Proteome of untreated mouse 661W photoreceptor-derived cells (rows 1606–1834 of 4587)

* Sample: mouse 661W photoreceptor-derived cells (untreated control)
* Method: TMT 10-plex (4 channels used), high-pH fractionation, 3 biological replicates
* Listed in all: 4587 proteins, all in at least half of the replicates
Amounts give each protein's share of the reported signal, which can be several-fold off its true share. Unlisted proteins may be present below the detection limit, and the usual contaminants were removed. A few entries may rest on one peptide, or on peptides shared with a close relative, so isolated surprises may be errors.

gene_name,amount (%),found_in
Mccc2,0.012,3/3
Cpe,0.012,3/3
Ssr4,0.012,3/3
Ablim1,0.012,3/3
S100a13,0.012,3/3
Golga2,0.012,3/3
Sar1a,0.012,3/3
Trim47,0.012,3/3
Psme3ip1,0.012,3/3
Ehbp1l1,0.012,3/3
Relch,0.012,3/3
Smap,0.012,3/3
Pole3,0.012,3/3
Ston1,0.012,3/3
Rplp1,0.012,3/3
Akt2,0.012,3/3
Arhgef12,0.012,3/3
Bicd2,0.012,3/3
Atp1b3,0.012,3/3
Pgrmc2,0.012,3/3
Sgpl1,0.012,3/3
Ubqln2,0.012,3/3
Naglu,0.012,3/3
Atp5mf,0.012,3/3
Ndufaf7,0.012,3/3
Ilf2,0.012,3/3
Cdk11b,0.012,3/3
Pmvk,0.012,3/3
Cab39,0.012,3/3
Gm2a,0.012,3/3
Sh3bp4,0.012,3/3
Gfm1,0.012,3/3
Dnajc2,0.012,3/3
Rab21,0.012,3/3
Nup133,0.012,3/3
Ccdc6,0.012,3/3
Mlec,0.012,3/3
Gtf2i,0.012,3/3
Pxn,0.012,3/3
Rasa1,0.012,3/3
Memo1,0.012,3/3
Ppil1,0.012,3/3
Mroh1,0.012,3/3
Pycr1,0.012,3/3
Drg1,0.012,3/3
Hadh,0.012,3/3
Get4,0.012,3/3
Ubr2,0.012,3/3
Necap2,0.012,3/3
Ddx23,0.012,3/3
Ranbp2,0.012,3/3
Mapk14,0.012,3/3
Ggh,0.012,3/3
Actr1b,0.012,3/3
Naxd,0.012,3/3
Dnajc8,0.012,3/3
Rps26,0.012,3/3
Hibch,0.012,3/3
Osbpl1a,0.012,3/3
Actl6a,0.012,3/3
Rtn3,0.012,3/3
Itga1,0.011,3/3
Rap1a,0.011,2/3
Sun2,0.011,3/3
Ankle2,0.011,3/3
Mcfd2,0.011,3/3
Ccdc186,0.011,3/3
Stoml2,0.011,3/3
Ube3c,0.011,3/3
Gipc1,0.011,3/3
Dnaaf5,0.011,3/3
Ethe1,0.011,3/3
Dnajb4,0.011,3/3
Tns3,0.011,3/3
Nxn,0.011,3/3
Tnfaip8,0.011,3/3
Ptpn1,0.011,3/3
Aak1,0.011,3/3
Rps27,0.011,2/3
Rpia,0.011,3/3
Ripk3,0.011,3/3
Man2a1,0.011,3/3
Cers2,0.011,3/3
Rbm8a,0.011,2/3
Nup50,0.011,3/3
Carm1,0.011,3/3
Sntb2,0.011,3/3
Nop58,0.011,3/3
Lsm14a,0.011,3/3
Irgm1,0.011,3/3
Ripk1,0.011,3/3
Trip10,0.011,3/3
Ralb,0.011,3/3
Nt5c3b,0.011,3/3
Pds5a,0.011,3/3
Kif13b,0.011,3/3
Dcaf8,0.011,3/3
Igbp1,0.011,3/3
Ppp1r21,0.011,3/3
Gphn,0.011,3/3
Sh3glb2,0.011,3/3
Gemin5,0.011,3/3
Farp1,0.011,3/3
Fkbp2,0.011,3/3
Ppp6c,0.011,3/3
Lnpk,0.011,3/3
Rpl27,0.011,3/3
Pml,0.011,3/3
Marcksl1,0.011,3/3
Hnrnpa3,0.011,3/3
Ncstn,0.011,3/3
Pspc1,0.011,3/3
Cav1,0.011,3/3
Uba5,0.011,3/3
Vdac2,0.011,3/3
Nif3l1,0.011,3/3
Bax,0.011,3/3
Golph3,0.011,3/3
Pla2g15,0.011,3/3
Shc1,0.011,3/3
Hgs,0.011,3/3
Gins1,0.011,3/3
Cpsf7,0.011,3/3
Adam10,0.011,3/3
Q8C3W1,0.011,3/3
Gnb2,0.011,3/3
Arfgap3,0.011,3/3
Stam,0.011,3/3
Bsg,0.011,3/3
Msto1,0.011,3/3
Hectd3,0.011,3/3
Sf3b1,0.011,2/3
Vps36,0.011,3/3
Kif4,0.011,3/3
Rpap3,0.011,3/3
Clip2,0.011,3/3
Abi3bp,0.011,3/3
Q6PIU9,0.011,3/3
Ripk2,0.011,3/3
Mif,0.011,3/3
Snx27,0.011,3/3
Dpm1,0.011,3/3
Eif4a2,0.011,3/3
Csrp2,0.011,3/3
Hnrnpd,0.011,3/3
Cog3,0.011,3/3
Eri3,0.011,2/3
Nf1,0.011,3/3
Ube2d2,0.011,2/3
Emc1,0.011,2/3
Acad8,0.011,3/3
Nde1,0.011,3/3
Hspg2,0.011,3/3
Pigs,0.01,3/3
Scrn2,0.01,3/3
Smchd1,0.01,3/3
Ndufaf2,0.01,3/3
Mtarc2,0.01,3/3
Prss1l,0.01,3/3
Nab2,0.01,3/3
Papola,0.01,3/3
Sec61b,0.01,3/3
Magoh,0.01,2/3
Atp1b1,0.01,3/3
Acsf3,0.01,3/3
Clstn1,0.01,3/3
Gmfb,0.01,3/3
Actr10,0.01,3/3
Czib,0.01,2/3
Cdc42ep1,0.01,3/3
Gigyf2,0.01,3/3
Lrrc57,0.01,3/3
Dennd10,0.01,3/3
Cnpy4,0.01,3/3
Skic3,0.01,3/3
Tsfm,0.01,3/3
Stx5,0.01,3/3
Mrto4,0.01,3/3
Stk10,0.01,3/3
Urod,0.01,3/3
Gabpa,0.01,3/3
Sec24a,0.01,3/3
Ddx39a,0.01,3/3
Nudcd2,0.01,3/3
Kpna3,0.01,3/3
Ubfd1,0.01,3/3
Cd47,0.01,2/3
Zpr1,0.01,3/3
Anxa8,0.01,3/3
Nup214,0.01,3/3
Rab35,0.01,3/3
Dctn3,0.01,3/3
Nono,0.01,3/3
Ppm1a,0.01,3/3
Slc7a5,0.01,3/3
Iars2,0.01,3/3
Cnbp,0.01,3/3
Mob4,0.01,3/3
Ndufs1,0.01,3/3
Arhgef10,0.01,3/3
Cttnbp2nl,0.01,3/3
Rpl19,0.01,3/3
Ddi2,0.01,3/3
Ankrd44,0.0099,3/3
Pld3,0.0099,3/3
Rlig1,0.0099,3/3
Ilkap,0.0099,3/3
Hibadh,0.0099,3/3
Nhlrc2,0.0099,3/3
Ndrg1,0.0099,3/3
Clta,0.0099,3/3
Ppip5k2,0.0099,3/3
Apip,0.0099,3/3
RtcA,0.0098,3/3
Pdxk,0.0098,3/3
Erc1,0.0098,3/3
Pik3r4,0.0098,3/3
Nceh1,0.0098,3/3
Prpsap2,0.0098,3/3
Vta1,0.0098,3/3
Akr7a2,0.0098,3/3
Fmr1,0.0098,3/3
Rps20,0.0098,3/3
Cnp,0.0098,3/3
Ttc1,0.0097,3/3
Gulp1,0.0097,3/3
Cux1,0.0097,2/3
Eif2b3,0.0097,3/3
Nucks1,0.0097,3/3